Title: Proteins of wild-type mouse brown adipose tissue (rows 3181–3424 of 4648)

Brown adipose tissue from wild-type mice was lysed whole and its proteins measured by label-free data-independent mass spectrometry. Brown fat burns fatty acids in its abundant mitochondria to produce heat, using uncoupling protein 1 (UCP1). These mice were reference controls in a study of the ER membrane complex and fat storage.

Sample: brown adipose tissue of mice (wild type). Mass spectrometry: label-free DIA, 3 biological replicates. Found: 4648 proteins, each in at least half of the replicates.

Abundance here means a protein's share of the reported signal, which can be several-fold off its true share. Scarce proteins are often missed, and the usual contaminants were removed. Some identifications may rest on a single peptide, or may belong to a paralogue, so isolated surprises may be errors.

- Vamp8, Vesicle-associated membrane protein 8; 11 ppm
- Itpr3/Itpr2, Inositol 1,4,5-trisphosphate-gated calcium channel ITPR3; 11 ppm
- Csk, Tyrosine-protein kinase CSK; 11 ppm
- Poglut1, Protein O-glucosyltransferase 1; 11 ppm
- Cnot3, CCR4-NOT transcription complex subunit 3; 11 ppm
- Cobll1, Cordon-bleu protein-like 1; 11 ppm
- Stk38l/Stk38, Serine/threonine-protein kinase 38-like; 11 ppm
- Atxn2l, Ataxin-2-like protein; 11 ppm
- Uap1, UDP-N-acetylhexosamine pyrophosphorylase; 11 ppm
- Map2k3, Dual specificity mitogen-activated protein kinase kinase 3; 11 ppm
- Sh2b1, SH2B adapter protein 1; 11 ppm
- Arhgef1, Rho guanine nucleotide exchange factor 1; 11 ppm
- Akap12, A-kinase anchor protein 12; 11 ppm
- Zng1, Zinc-regulated GTPase metalloprotein activator 1; 11 ppm
- Nr4a1, Nuclear receptor subfamily 4 group A member 1; 11 ppm
- Mid1ip1, Mid1-interacting protein 1; 11 ppm
- Enoph1, Enolase-phosphatase E1; 11 ppm
- Tspan4, Tetraspanin-4; 10 ppm
- Ugt1a6/Ugt1a7, UDP-glucuronosyltransferase 1A6; 10 ppm
- Mia3, Transport and Golgi organization protein 1 homolog; 10 ppm
- Dhrs3, Short-chain dehydrogenase/reductase 3; 10 ppm
- Exoc5, Exocyst complex component 5; 10 ppm
- Pdcl3, Phosducin-like protein 3; 10 ppm
- Nup62, Nuclear pore glycoprotein p62; 10 ppm
- Armt1, Damage-control phosphatase ARMT1; 10 ppm
- Cnpy4, Protein canopy homolog 4; 10 ppm
- Dock7/Dock6, Dedicator of cytokinesis protein 7; 10 ppm
- Bax, Apoptosis regulator BAX; 10 ppm
- Ybx2, Y-box-binding protein 2; 10 ppm
- Ergic3, Endoplasmic reticulum-Golgi intermediate compartment protein 3; 10 ppm
- Pex3, Peroxisomal biogenesis factor 3; 10 ppm
- Txlna, Alpha-taxilin; 10 ppm
- Sf3b4, Splicing factor 3B subunit 4; 10 ppm
- Fkbp5, Peptidyl-prolyl cis-trans isomerase FKBP5; 10 ppm
- Rap2c, Ras-related protein Rap-2c; 10 ppm
- Slmap, Sarcolemmal membrane-associated protein; 10 ppm
- Tspan9, Tetraspanin-9; 10 ppm, detected in 2 of 3
- Dhcr7, 7-dehydrocholesterol reductase; 10 ppm
- Mars2, Methionine--tRNA ligase, mitochondrial; 10 ppm
- Alpl, Alkaline phosphatase, tissue-nonspecific isozyme; 10 ppm
- Dgat2, Diacylglycerol O-acyltransferase 2; 10 ppm
- Vps11, Vacuolar protein sorting-associated protein 11 homolog; 10 ppm
- Atg7, Ubiquitin-like modifier-activating enzyme ATG7; 10 ppm
- H2bc26/H2bu2, Histone H2B type 3-B; 10 ppm
- Irf3, Interferon regulatory factor 3; 10 ppm
- Smap2/Smap1, Stromal membrane-associated protein 2; 10 ppm
- Parp3, Protein mono-ADP-ribosyltransferase PARP3; 10 ppm
- Hal, Histidine ammonia-lyase; 10 ppm, detected in 2 of 3
- Cd163, Scavenger receptor cysteine-rich type 1 protein M130; 10 ppm
- Tvp23b, Golgi apparatus membrane protein TVP23 homolog B; 10 ppm
- Slc44a1, Choline transporter-like protein 1; 10 ppm
- Selenop, Selenoprotein P; 10 ppm
- Ifngr1, Interferon gamma receptor 1; 10 ppm
- Tomm34, Mitochondrial import receptor subunit TOM34; 10 ppm
- Abcd2, ATP-binding cassette sub-family D member 2; 10 ppm
- Egfr, Epidermal growth factor receptor; 10 ppm
- Nudt16l1, Tudor-interacting repair regulator protein; 10 ppm
- Ncbp1, Nuclear cap-binding protein subunit 1; 10 ppm
- Hexa, Beta-hexosaminidase subunit alpha; 10 ppm
- Stxbp1, Syntaxin-binding protein 1; 10 ppm
- Dnase2, Deoxyribonuclease-2-alpha; 10 ppm
- Dab2, Disabled homolog 2; 10 ppm
- Tmem242, Transmembrane protein 242; 10 ppm
- Cask, Peripheral plasma membrane protein CASK; 10 ppm
- Usp15, Ubiquitin carboxyl-terminal hydrolase 15; 10 ppm
- Slc27a4, Long-chain fatty acid transport protein 4; 10 ppm
- Vat1l, Synaptic vesicle membrane protein VAT-1 homolog-like; 10 ppm
- Nedd4l, E3 ubiquitin-protein ligase NEDD4-like; 10 ppm
- Papss2, Bifunctional 3'-phosphoadenosine 5'-phosphosulfate synthase 2; 10 ppm
- Rcc2, Protein RCC2; 9.9 ppm
- Cpsf3, Cleavage and polyadenylation specificity factor subunit 3; 9.9 ppm
- Pgam5, Serine/threonine-protein phosphatase PGAM5, mitochondrial; 9.9 ppm
- Ufsp2, Ufm1-specific protease 2; 9.9 ppm
- Synm, Synemin; 9.9 ppm
- Stx5, Syntaxin-5; 9.9 ppm
- Usp46, Ubiquitin carboxyl-terminal hydrolase 46; 9.9 ppm
- Cd2bp2, CD2 antigen cytoplasmic tail-binding protein 2; 9.9 ppm
- Serpina3n, Serine protease inhibitor A3N; 9.9 ppm
- Ephb4, Ephrin type-B receptor 4; 9.9 ppm
- Fmnl1, Formin-like protein 1; 9.9 ppm
- Rab4b, Ras-related protein Rab-4B; 9.8 ppm
- Polr2e, DNA-directed RNA polymerases I, II, and III subunit RPABC1; 9.8 ppm
- Myom1, Myomesin-1; 9.8 ppm, detected in 2 of 3
- Col6a6, Collagen alpha-6(VI) chain; 9.8 ppm
- Vti1b, Vesicle transport through interaction with t-SNAREs homolog 1B; 9.8 ppm
- Gak, Cyclin-G-associated kinase; 9.8 ppm
- Galc, Galactocerebrosidase; 9.8 ppm
- Amy1, Alpha-amylase 1; 9.8 ppm
- Ccdc93, Coiled-coil domain-containing protein 93; 9.8 ppm
- Raver1, Ribonucleoprotein PTB-binding 1; 9.8 ppm
- Ktn1, Kinectin; 9.7 ppm
- Mtmr10, Myotubularin-related protein 10; 9.7 ppm
- Smpd2, Sphingomyelin phosphodiesterase 2; 9.7 ppm
- Ripor1, Rho family-interacting cell polarization regulator 1; 9.7 ppm
- Necap1, Adaptin ear-binding coat-associated protein 1; 9.7 ppm
- Th, Tyrosine 3-monooxygenase; 9.7 ppm
- Sec23b, Protein transport protein Sec23B; 9.6 ppm
- Camk1, Calcium/calmodulin-dependent protein kinase type 1; 9.6 ppm
- Ptpn9, Tyrosine-protein phosphatase non-receptor type 9; 9.6 ppm
- Tbc1d15, TBC1 domain family member 15; 9.6 ppm
- Trim25, E3 ubiquitin/ISG15 ligase TRIM25; 9.6 ppm
- Nudt16/Nudt16l1, U8 snoRNA-decapping enzyme; 9.6 ppm
- Fadd, FAS-associated death domain protein; 9.6 ppm
- Lpcat1, Lysophosphatidylcholine acyltransferase 1; 9.6 ppm
- Cpsf7, Cleavage and polyadenylation specificity factor subunit 7; 9.6 ppm
- Optn, Optineurin; 9.6 ppm
- Inpp5f, Phosphatidylinositide phosphatase SAC2; 9.6 ppm
- Pcolce, Procollagen C-endopeptidase enhancer 1; 9.6 ppm
- Cryzl1, Quinone oxidoreductase-like protein 1; 9.6 ppm
- Dis3, Exosome complex exonuclease RRP44; 9.6 ppm
- Lrrc8a, Volume-regulated anion channel subunit LRRC8A; 9.6 ppm
- Gpc4, Glypican-4; 9.6 ppm
- Slc25a24, Mitochondrial adenyl nucleotide antiporter SLC25A24; 9.5 ppm
- Golph3, Golgi phosphoprotein 3; 9.5 ppm
- Chmp2b, Charged multivesicular body protein 2b; 9.5 ppm
- Tubb2b, Tubulin beta-2B chain; 9.5 ppm
- Exoc8, Exocyst complex component 8; 9.5 ppm
- Pbld1, Phenazine biosynthesis-like domain-containing protein 1; 9.5 ppm
- Sh3gl1, Endophilin-A2; 9.5 ppm
- Gpaa1, GPI-anchor transamidase component GPAA1; 9.5 ppm
- Gapvd1, GTPase-activating protein and VPS9 domain-containing protein 1; 9.5 ppm
- Thoc3, THO complex subunit 3; 9.5 ppm
- Pxdn, Peroxidasin homolog; 9.5 ppm
- Adi1, Acireductone dioxygenase; 9.5 ppm
- Mia2, Melanoma inhibitory activity protein 2; 9.5 ppm
- Cdh2, Cadherin-2; 9.5 ppm
- Stau1, Double-stranded RNA-binding protein Staufen homolog 1; 9.5 ppm
- Ctbp2, C-terminal-binding protein 2; 9.5 ppm
- Itih3, Inter-alpha-trypsin inhibitor heavy chain H3; 9.5 ppm
- Epn2, Epsin-2; 9.4 ppm
- Syngr3, Synaptogyrin-3; 9.4 ppm
- Psmg2, Proteasome assembly chaperone 2; 9.4 ppm
- Wwox, WW domain-containing oxidoreductase; 9.4 ppm
- Nmb, Neuromedin-B; 9.4 ppm
- Acox3, Peroxisomal acyl-coenzyme A oxidase 3; 9.4 ppm
- Nsun2, RNA cytosine C(5)-methyltransferase NSUN2; 9.4 ppm
- Acap2, Arf-GAP with coiled-coil, ANK repeat and PH domain-containing protein 2; 9.4 ppm
- Lclat1, Lysocardiolipin acyltransferase 1; 9.4 ppm
- Yy1, Transcriptional repressor protein YY1; 9.4 ppm
- Ralgapb, Ral GTPase-activating protein subunit beta; 9.4 ppm
- Ubl4a, Ubiquitin-like protein 4A; 9.4 ppm
- Plscr3, Phospholipid scramblase 3; 9.4 ppm
- Fastkd2, FAST kinase domain-containing protein 2, mitochondrial; 9.3 ppm
- Snrpc, U1 small nuclear ribonucleoprotein C; 9.3 ppm
- Jagn1, Protein jagunal homolog 1; 9.3 ppm
- Iffo1, Non-homologous end joining factor IFFO1; 9.3 ppm
- Ceacam10, Cell adhesion molecule CEACAM10; 9.3 ppm, detected in 2 of 3
- Atp6v1f, V-type proton ATPase subunit F; 9.3 ppm
- Mpp7, MAGUK p55 subfamily member 7; 9.3 ppm
- Otulin, Ubiquitin thioesterase otulin; 9.3 ppm
- Ik, Protein Red; 9.3 ppm
- Mrpl52, Large ribosomal subunit protein mL52; 9.3 ppm
- Ddo, D-aspartate oxidase; 9.3 ppm
- Rela, Transcription factor p65; 9.2 ppm
- Exoc4, Exocyst complex component 4; 9.2 ppm
- Uevld, Ubiquitin-conjugating enzyme E2 variant 3; 9.2 ppm
- Vps33a, Vacuolar protein sorting-associated protein 33A; 9.2 ppm
- Dctn5, Dynactin subunit 5; 9.2 ppm
- Tlcd1, TLC domain-containing protein 1; 9.2 ppm
- Prpf3, U4/U6 small nuclear ribonucleoprotein Prp3; 9.2 ppm
- Gpx7, Glutathione peroxidase 7; 9.2 ppm
- Naalad2, N-acetylated-alpha-linked acidic dipeptidase 2; 9.2 ppm
- S1pr1, Sphingosine 1-phosphate receptor 1; 9.2 ppm
- Clptm1l, Lipid scramblase CLPTM1L; 9.2 ppm
- Abcb6, ATP-binding cassette sub-family B member 6; 9.1 ppm
- Naaa, N-acylethanolamine-hydrolyzing acid amidase; 9.1 ppm
- Apoc1, Apolipoprotein C-I; 9.1 ppm
- Lgals3, Galectin-3; 9.1 ppm
- Palld, Palladin; 9.1 ppm
- Usp8, Ubiquitin carboxyl-terminal hydrolase 8; 9.1 ppm
- Usp7, Ubiquitin carboxyl-terminal hydrolase 7; 9.1 ppm
- Pggt1b, Geranylgeranyl transferase type-1 subunit beta; 9.1 ppm
- Uckl1, Uridine-cytidine kinase-like 1; 9.1 ppm
- Zc3h15, Zinc finger CCCH domain-containing protein 15; 9 ppm
- Ddx47, Probable ATP-dependent RNA helicase DDX47; 9 ppm
- Tnpo3, Transportin-3; 9 ppm
- Inpp5a, Inositol polyphosphate-5-phosphatase A; 9 ppm
- Ptprm, Receptor-type tyrosine-protein phosphatase mu; 9 ppm
- Slc28a2, Sodium/nucleoside cotransporter 2; 9 ppm, detected in 2 of 3
- Klc1/Klc2/Klc4, Kinesin light chain 1; 9 ppm
- Sp100, Nuclear autoantigen Sp-100; 9 ppm
- Q6PIU9, Uncharacterized protein FLJ45252 homolog; 9 ppm
- Accsl, Probable inactive 1-aminocyclopropane-1-carboxylate synthase-like protein 2; 8.9 ppm
- Hyi, Putative hydroxypyruvate isomerase; 8.9 ppm, detected in 2 of 3
- Gripap1, GRIP1-associated protein 1; 8.9 ppm
- Tafazzin, Tafazzin; 8.9 ppm
- Sec14l4, SEC14-like protein 4; 8.9 ppm
- Edc4, Enhancer of mRNA-decapping protein 4; 8.9 ppm
- Trappc11, Trafficking protein particle complex subunit 11; 8.9 ppm
- Tmbim6, Bax inhibitor 1; 8.9 ppm
- Herc4, Probable E3 ubiquitin-protein ligase HERC4; 8.9 ppm
- Adcy9, Adenylate cyclase type 9; 8.9 ppm
- Dolk, Dolichol kinase; 8.9 ppm
- Rab3gap1, Rab3 GTPase-activating protein catalytic subunit; 8.9 ppm
- Camk2g, Calcium/calmodulin-dependent protein kinase type II subunit gamma; 8.9 ppm
- Psme4, Proteasome activator complex subunit 4; 8.9 ppm
- Naa35, N-alpha-acetyltransferase 35, NatC auxiliary subunit; 8.9 ppm
- Ctsl, Procathepsin L; 8.9 ppm
- Tmem41b, Transmembrane protein 41B; 8.8 ppm
- Tmem106b, Transmembrane protein 106B; 8.8 ppm
- Tnfaip8, Tumor necrosis factor alpha-induced protein 8; 8.8 ppm
- Fhl3, Four and a half LIM domains protein 3; 8.8 ppm
- P01746, Ig heavy chain V region 93G7; 8.8 ppm
- Znf326, DBIRD complex subunit ZNF326; 8.8 ppm
- Strn/Strn4/Strn3, Striatin; 8.8 ppm
- Bag5, BAG family molecular chaperone regulator 5; 8.8 ppm
- Ddx42, ATP-dependent RNA helicase DDX42; 8.8 ppm
- Mkrn2, E3 ubiquitin-protein ligase makorin-2; 8.7 ppm
- Nt5c3a, Cytosolic 5'-nucleotidase 3A; 8.7 ppm
- Zfand6, AN1-type zinc finger protein 6; 8.7 ppm
- Cmas, N-acylneuraminate cytidylyltransferase; 8.7 ppm
- Exoc2, Exocyst complex component 2; 8.7 ppm
- Tmed1, Transmembrane emp24 domain-containing protein 1; 8.7 ppm
- Cybc1, Cytochrome b-245 chaperone 1; 8.7 ppm
- Flii, Protein flightless-1 homolog; 8.7 ppm
- Exoc3, Exocyst complex component 3; 8.7 ppm
- Lima1, LIM domain and actin-binding protein 1; 8.7 ppm
- Thoc1, THO complex subunit 1; 8.7 ppm
- Tmem245, Transmembrane protein 245; 8.7 ppm
- Mtfmt, Methionyl-tRNA formyltransferase, mitochondrial; 8.7 ppm
- Snap29, Synaptosomal-associated protein 29; 8.7 ppm
- Nkiras2, NF-kappa-B inhibitor-interacting Ras-like protein 2; 8.6 ppm
- Cdc16, Cell division cycle protein 16 homolog; 8.6 ppm
- Gfpt1, Glutamine--fructose-6-phosphate aminotransferase [isomerizing] 1; 8.6 ppm
- Micall1, MICAL-like protein 1; 8.6 ppm
- Myo1d, Unconventional myosin-Id; 8.6 ppm
- Trp53i11, Tumor protein p53-inducible protein 11; 8.6 ppm
- Cbx5, Chromobox protein homolog 5; 8.6 ppm
- Ccar2, Cell cycle and apoptosis regulator protein 2; 8.6 ppm
- Shoc2, Leucine-rich repeat protein SHOC-2; 8.6 ppm
- Ppp6r2, Serine/threonine-protein phosphatase 6 regulatory subunit 2; 8.6 ppm
- Abcc4, ATP-binding cassette sub-family C member 4; 8.6 ppm
- Snx18, Sorting nexin-18; 8.6 ppm
- Apobec2, C->U-editing enzyme APOBEC-2; 8.6 ppm, detected in 2 of 3
- Ptprg, Receptor-type tyrosine-protein phosphatase gamma; 8.6 ppm
- Thbs1, Thrombospondin-1; 8.6 ppm
- Rae1, mRNA export factor; 8.6 ppm
- Ppil1, Peptidyl-prolyl cis-trans isomerase-like 1; 8.6 ppm
- Wnk1, Serine/threonine-protein kinase WNK1; 8.5 ppm
- Tmx4, Thioredoxin-related transmembrane protein 4; 8.5 ppm, detected in 2 of 3
- Ttc7b, Tetratricopeptide repeat protein 7B; 8.5 ppm
- Map2k2, Dual specificity mitogen-activated protein kinase kinase 2; 8.5 ppm
- Cnst, Consortin; 8.5 ppm
- Zmpste24, CAAX prenyl protease 1 homolog; 8.5 ppm